# Hist1h2aa Histone H2A in Mus musculus [Q8CGP4]

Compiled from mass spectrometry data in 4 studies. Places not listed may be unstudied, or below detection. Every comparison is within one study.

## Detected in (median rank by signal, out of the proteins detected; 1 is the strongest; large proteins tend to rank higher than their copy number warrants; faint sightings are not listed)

cortical astrocytes; #110 of 1200 (1 study)

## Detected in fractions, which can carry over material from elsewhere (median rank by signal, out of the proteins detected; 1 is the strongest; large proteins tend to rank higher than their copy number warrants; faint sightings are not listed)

cultured cancer cell lines, extracellular vesicles; #5 of 1400 (1 study)
retina, membranes; #12 of 1100 (1 study)
forebrain excitatory neurons, nucleus; #18 of 2100 (1 study)